## Macaca fascicularis EGM_06003 – PCTP-like protein [A0A2K5UHI8]

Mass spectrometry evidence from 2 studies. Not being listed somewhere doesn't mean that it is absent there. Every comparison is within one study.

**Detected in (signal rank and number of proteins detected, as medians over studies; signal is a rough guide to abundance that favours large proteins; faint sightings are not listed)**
- liver; no. 1700 of 4300 (1 study)
- spinal cord; no. 2500 of 5200 (1 study)
- cerebral cortex; no. 3200 of 5300 (1 study)